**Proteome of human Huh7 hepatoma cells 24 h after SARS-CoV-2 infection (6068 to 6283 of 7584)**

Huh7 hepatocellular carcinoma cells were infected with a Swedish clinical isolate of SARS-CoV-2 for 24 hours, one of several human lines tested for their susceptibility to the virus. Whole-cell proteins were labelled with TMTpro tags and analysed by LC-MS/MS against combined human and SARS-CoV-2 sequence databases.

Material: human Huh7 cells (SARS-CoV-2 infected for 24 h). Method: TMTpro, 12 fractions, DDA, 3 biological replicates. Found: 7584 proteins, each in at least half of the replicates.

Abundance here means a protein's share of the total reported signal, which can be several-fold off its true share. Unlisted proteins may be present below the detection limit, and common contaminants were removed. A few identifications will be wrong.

| Gene | Protein | Amount (ppm) |
| --- | --- | --- |
| MLLT1 | Protein ENL | 3.2 |
| LGALS8 | Galectin-8 | 3.2 |
| ZNF740 | Zinc finger protein 740 | 3.2 |
| CHMP7 | Charged multivesicular body protein 7 | 3.2 |
| GPATCH2 | G patch domain-containing protein 2 | 3.2 |
| FANCA | Fanconi anemia group A protein | 3.2 |
| MAFG | Transcription factor MafG | 3.2 |
| RAP2C | Ras-related protein Rap-2c | 3.2 |
| RAB3A | Ras-related protein Rab-3A | 3.2 |
| ZFPM1 | Zinc finger protein ZFPM1 | 3.2 |
| TTC33 | Tetratricopeptide repeat protein 33 | 3.2 |
| MMADHC | Cobalamin trafficking protein CblD | 3.2 |
| RNF126 | E3 ubiquitin-protein ligase RNF126 | 3.2 |
| CUTC | Copper homeostasis protein cutC homolog | 3.2 |
| AKR1B10 | Aldo-keto reductase family 1 member B10 | 3.2 |
| SNX13 | Sorting nexin-13 | 3.2 |
| SLC6A9 | Sodium- and chloride-dependent glycine transporter 1 | 3.2 |
| MAPK12 | Mitogen-activated protein kinase 12 | 3.2 |
| ARK2N | Protein ARK2N | 3.2 |
| ANKRD26 | Ankyrin repeat domain-containing protein 26 | 3.2 |
| TSPAN7 | Tetraspanin-7 | 3.2 |
| AP1G2 | AP-1 complex subunit gamma-like 2 | 3.2 |
| UBE3D | E3 ubiquitin-protein ligase E3D | 3.2 |
| BRD9 | Bromodomain-containing protein 9 | 3.1 |
| DONSON | Protein downstream neighbor of Son | 3.1 |
| CROCC2 | Ciliary rootlet coiled-coil protein 2 | 3.1 |
| SMAD3 | Mothers against decapentaplegic homolog 3 | 3.1 |
| IFT81 | Intraflagellar transport protein 81 homolog | 3.1 |
| NCCRP1 | F-box only protein 50 | 3.1 |
| SLC49A4 | Solute carrier family 49 member 4 | 3.1 |
| PACS1 | Phosphofurin acidic cluster sorting protein 1 | 3.1 |
| HDHD2 | Haloacid dehalogenase-like hydrolase domain-containing protein 2 | 3.1 |
| R3HDM1 | R3H domain-containing protein 1 | 3.1 |
| OSBPL2 | Oxysterol-binding protein-related protein 2 | 3.1 |
| CHPF | Chondroitin sulfate synthase 2 | 3.1 |
| KLHL26 | Kelch-like protein 26 | 3.1 |
| MMACHC | Cyanocobalamin reductase / alkylcobalamin dealkylase | 3.1 |
| USP54 | Ubiquitin carboxyl-terminal hydrolase 54 | 3.1 |
| FBXO9 | F-box only protein 9 | 3.1 |
| NHSL3 | NHS-like protein 3 | 3.1 |
| TRAPPC2B | Trafficking protein particle complex subunit 2B | 3.1 |
| PDE3A | cGMP-inhibited 3',5'-cyclic phosphodiesterase 3A | 3.1 |
| SUFU | Suppressor of fused homolog | 3.1 |
| FGD4 | FYVE, RhoGEF and PH domain-containing protein 4 | 3.1 |
| TRIM41 | E3 ubiquitin-protein ligase TRIM41 | 3.1 |
| ODF2 | Outer dense fiber protein 2 | 3.1 |
| ALDH1L2 | Mitochondrial 10-formyltetrahydrofolate dehydrogenase | 3.1 |
| PIK3R1 | Phosphatidylinositol 3-kinase regulatory subunit alpha | 3.1 |
| ANKRD50 | Ankyrin repeat domain-containing protein 50 | 3.1 |
| NME7 | Nucleoside diphosphate kinase homolog 7 | 3.1 |
| SUSD5 | Sushi domain-containing protein 5 | 3.1 |
| ZYG11B | Protein zyg-11 homolog B | 3.1 |
| NDUFB8 | NADH dehydrogenase [ubiquinone] 1 beta subcomplex subunit 8, mitochondrial | 3.1 |
| ALKBH2 | DNA oxidative demethylase ALKBH2 | 3.1 |
| GON4L | GON-4-like protein | 3.1 |
| VPS54 | Vacuolar protein sorting-associated protein 54 | 3.1 |
| SGPP1 | Sphingosine-1-phosphate phosphatase 1 | 3.1 |
| PDCD7 | Programmed cell death protein 7 | 3.1 |
| FNTB | Protein farnesyltransferase subunit beta | 3.1 |
| DNAJC12 | DnaJ homolog subfamily C member 12 | 3.1 |
| KDM2B | Lysine-specific demethylase 2B | 3.1 |
| KCMF1 | E3 ubiquitin-protein ligase KCMF1 | 3.1 |
| BCL9 | B-cell CLL/lymphoma 9 protein | 3.1 |
| TMEM9B | Transmembrane protein 9B | 3 |
| LIN54 | Protein lin-54 homolog | 3 |
| KIAA1191 | Putative monooxygenase p33MONOX | 3 |
| CHCHD5 | Coiled-coil-helix-coiled-coil-helix domain-containing protein 5 | 3 |
| SRSF12 | Serine/arginine-rich splicing factor 12 | 3 |
| MTRF1 | Peptide chain release factor 1, mitochondrial | 3 |
| RAP2A | Ras-related protein Rap-2a | 3 |
| KLHL15 | Kelch-like protein 15 | 3 |
| GREB1L | GREB1-like protein | 3 |
| REST | RE1-silencing transcription factor | 3 |
| WDR13 | WD repeat-containing protein 13 | 3 |
| SEL1L3 | Protein sel-1 homolog 3 | 3 |
| TBC1D22B | TBC1 domain family member 22B | 3 |
| CDX1 | Homeobox protein CDX-1 | 3 |
| JAM3 | Junctional adhesion molecule C | 3 |
| PEX16 | Peroxisomal membrane protein PEX16 | 3 |
| PJA1 | E3 ubiquitin-protein ligase Praja-1 | 3 |
| PCIF1 | mRNA (2'-O-methyladenosine-N(6)-)-methyltransferase | 3 |
| SLC12A6 | Solute carrier family 12 member 6 | 3 |
| TJAP1 | Tight junction-associated protein 1 | 3 |
| TNFRSF10B | Tumor necrosis factor receptor superfamily member 10B | 3 |
| TMEM179B | Transmembrane protein 179B | 3 |
| RAB39B | Ras-related protein Rab-39B | 3 |
| NCOA4 | Nuclear receptor coactivator 4 | 3 |
| TUT1 | Speckle targeted PIP5K1A-regulated poly(A) polymerase | 3 |
| TNRC18 | Trinucleotide repeat-containing gene 18 protein | 3 |
| WDR62 | WD repeat-containing protein 62 | 3 |
| SH3PXD2A | SH3 and PX domain-containing protein 2A | 3 |
| MSRA | Mitochondrial peptide methionine sulfoxide reductase | 3 |
| ZBTB5 | Zinc finger and BTB domain-containing protein 5 | 3 |
| FYN | Tyrosine-protein kinase Fyn | 3 |
| MADD | MAP kinase-activating death domain protein | 2.9 |
| ZNF277 | Zinc finger protein 277 | 2.9 |
| CUEDC2 | CUE domain-containing protein 2 | 2.9 |
| PPP1R13B | Apoptosis-stimulating of p53 protein 1 | 2.9 |
| ULK3 | Serine/threonine-protein kinase ULK3 | 2.9 |
| POU3F3 | POU domain, class 3, transcription factor 3 | 2.9 |
| BCL2L12 | Bcl-2-like protein 12 | 2.9 |
| DNAH10 | Dynein axonemal heavy chain 10 | 2.9 |
| NOTCH3 | Neurogenic locus notch homolog protein 3 | 2.9 |
| ARHGAP11A | Rho GTPase-activating protein 11A | 2.9 |
| ACSM3 | Acyl-coenzyme A synthetase ACSM3, mitochondrial | 2.9 |
| PMS2 | Mismatch repair endonuclease PMS2 | 2.9 |
| RFX5 | DNA-binding protein RFX5 | 2.9 |
| HSF2 | Heat shock factor protein 2 | 2.9 |
| KDM4B | Lysine-specific demethylase 4B | 2.9 |
| GJC1 | Gap junction gamma-1 protein | 2.9 |
| SEC14L1 | SEC14-like protein 1 | 2.9 |
| IER3IP1 | Immediate early response 3-interacting protein 1 | 2.9 |
| NSMAF | Protein FAN | 2.9 |
| SOX5 | Transcription factor SOX-5 | 2.9 |
| BAP1 | Ubiquitin carboxyl-terminal hydrolase BAP1 | 2.9 |
| INAVA | Innate immunity activator protein | 2.9 |
| RNF167 | E3 ubiquitin-protein ligase RNF167 | 2.9 |
| WNK2 | Serine/threonine-protein kinase WNK2 | 2.9 |
| ARB2A | Cotranscriptional regulator ARB2A | 2.9 |
| ZBTB14 | Zinc finger and BTB domain-containing protein 14 | 2.9 |
| TMEM185B | Transmembrane protein 185B | 2.9 |
| RNF31 | E3 ubiquitin-protein ligase RNF31 | 2.9 |
| VPS35L | VPS35 endosomal protein-sorting factor-like | 2.9 |
| FBXW8 | F-box/WD repeat-containing protein 8 | 2.9 |
| ZSCAN29 | Zinc finger and SCAN domain-containing protein 29 | 2.8 |
| PAN3 | PAN2-PAN3 deadenylation complex subunit PAN3 | 2.8 |
| SPOP | Speckle-type POZ protein | 2.8 |
| CD44 | CD44 antigen | 2.8 |
| GATAD1 | GATA zinc finger domain-containing protein 1 | 2.8 |
| CHMP4C | Charged multivesicular body protein 4c | 2.8 |
| CRABP1 | Cellular retinoic acid-binding protein 1 | 2.8 |
| EPB41L1 | Band 4.1-like protein 1 | 2.8 |
| VHL | von Hippel-Lindau disease tumor suppressor | 2.8 |
| ZNF8 | Zinc finger protein 8 | 2.8 |
| HINT3 | Adenosine 5'-monophosphoramidase HINT3 | 2.8 |
| TADA1 | Transcriptional adapter 1 | 2.8 |
| COMMD6 | COMM domain-containing protein 6 | 2.8 |
| JMJD1C | Probable JmjC domain-containing histone demethylation protein 2C | 2.8 |
| MED19 | Mediator of RNA polymerase II transcription subunit 19 | 2.8 |
| RBL1 | Retinoblastoma-like protein 1 | 2.8 |
| FBXO30 | F-box only protein 30 | 2.8 |
| PLEKHA1 | Pleckstrin homology domain-containing family A member 1 | 2.8 |
| TMEM248 | Transmembrane protein 248 | 2.8 |
| COMMD5 | COMM domain-containing protein 5 | 2.8 |
| CRYBG3 | Very large A-kinase anchor protein | 2.8 |
| C2CD2L | Phospholipid transfer protein C2CD2L | 2.8 |
| NR2F2 | COUP transcription factor 2 | 2.8 |
| APBB1 | Amyloid beta precursor protein binding family B member 1 | 2.8 |
| LAMC2 | Laminin subunit gamma-2 | 2.8 |
| VMA22 | Vacuolar ATPase assembly protein VMA22 | 2.8 |
| TMEM128 | Transmembrane protein 128 | 2.8 |
| PIKFYVE | 1-phosphatidylinositol 3-phosphate 5-kinase | 2.8 |
| DTNB | Dystrobrevin beta | 2.8 |
| COMMD1 | COMM domain-containing protein 1 | 2.8 |
| C1RL | Complement C1r subcomponent-like protein | 2.8 |
| HS1BP3 | HCLS1-binding protein 3 | 2.8 |
| SLC26A11 | Sodium-independent sulfate anion transporter | 2.8 |
| ENTPD7 | Ectonucleoside triphosphate diphosphohydrolase 7 | 2.7 |
| MYD88 | Myeloid differentiation primary response protein MyD88 | 2.7 |
| VPS37A | Vacuolar protein sorting-associated protein 37A | 2.7 |
| SETX | Probable helicase senataxin | 2.7 |
| VPS13D | Intermembrane lipid transfer protein VPS13D | 2.7 |
| LZTS3 | Leucine zipper putative tumor suppressor 3 | 2.7 |
| FAM193A | Protein FAM193A | 2.7 |
| WDR54 | WD repeat-containing protein 54 | 2.7 |
| WDR47 | WD repeat-containing protein 47 | 2.7 |
| GLTPD2 | Glycolipid transfer protein domain-containing protein 2 | 2.7 |
| INPP1 | Inositol polyphosphate 1-phosphatase | 2.7 |
| NPR2 | Atrial natriuretic peptide receptor 2 | 2.7 |
| METTL18 | Histidine protein methyltransferase 1 homolog | 2.7 |
| DYNC2I1 | Cytoplasmic dynein 2 intermediate chain 1 | 2.7 |
| MAPK7 | Mitogen-activated protein kinase 7 | 2.7 |
| ZNF316 | Zinc finger protein 316 | 2.7 |
| TNRC6A | Trinucleotide repeat-containing gene 6A protein | 2.7 |
| FASTKD1 | FAST kinase domain-containing protein 1, mitochondrial | 2.7 |
| ZZZ3 | ZZ-type zinc finger-containing protein 3 | 2.7 |
| ALDH1A2 | Retinal dehydrogenase 2 | 2.7 |
| JCAD | Junctional cadherin 5-associated protein | 2.7 |
| SUPT3H | Transcription initiation protein SPT3 homolog | 2.7 |
| R3HCC1L | Coiled-coil domain-containing protein R3HCC1L | 2.7 |
| ANTKMT | Adenine nucleotide translocase lysine N-methyltransferase | 2.7 |
| EML3 | Echinoderm microtubule-associated protein-like 3 | 2.7 |
| CD302 | CD302 antigen | 2.7 |
| SH2B1 | SH2B adapter protein 1 | 2.7 |
| A2ML1 | Alpha-2-macroglobulin-like protein 1 | 2.7 |
| GALK2 | N-acetylgalactosamine kinase | 2.7 |
| SELENOK | Selenoprotein K | 2.7 |
| CRY2 | Cryptochrome-2 | 2.7 |
| USP20 | Ubiquitin carboxyl-terminal hydrolase 20 | 2.7 |
| TANC1 | Protein TANC1 | 2.7 |
| COX10 | Protoheme IX farnesyltransferase, mitochondrial | 2.7 |
| EXT1 | Exostosin-1 | 2.7 |
| SDC4 | Syndecan-4 | 2.7 |
| HUS1 | Checkpoint protein HUS1 | 2.6 |
| SCYL3 | Protein-associating with the carboxyl-terminal domain of ezrin | 2.6 |
| FASTK | Fas-activated serine/threonine kinase | 2.6 |
| KLHDC2 | Kelch domain-containing protein 2 | 2.6 |
| SMURF2 | E3 ubiquitin-protein ligase SMURF2 | 2.6 |
| SIRT2 | NAD-dependent protein deacetylase sirtuin-2 | 2.6 |
| CCDC28A | Coiled-coil domain-containing protein 28A | 2.6 |
| BMPR1A | Bone morphogenetic protein receptor type-1A | 2.6 |
| SIPA1 | Signal-induced proliferation-associated protein 1 | 2.6 |
| SUMO3 | Small ubiquitin-related modifier 3 | 2.6 |
| OAS3 | 2'-5'-oligoadenylate synthase 3 | 2.6 |
| RNF220 | E3 ubiquitin-protein ligase RNF220 | 2.6 |
| CLEC16A | Protein CLEC16A | 2.6 |
| PNPLA2 | Patatin-like phospholipase domain-containing protein 2 | 2.6 |
| TEPSIN | AP-4 complex accessory subunit Tepsin | 2.6 |
| ST3GAL6 | Type 2 lactosamine alpha-2,3-sialyltransferase | 2.6 |
| ERAP2 | Endoplasmic reticulum aminopeptidase 2 | 2.6 |
| YIPF1 | Protein YIPF1 | 2.6 |
| FAM241A | Uncharacterized protein FAM241A | 2.6 |
| EEF1AKMT2 | EEF1A lysine methyltransferase 2 | 2.6 |
| NAGA | Alpha-N-acetylgalactosaminidase | 2.6 |
| AFF1 | AF4/FMR2 family member 1 | 2.6 |
| TBCK | TBC domain-containing protein kinase-like protein | 2.6 |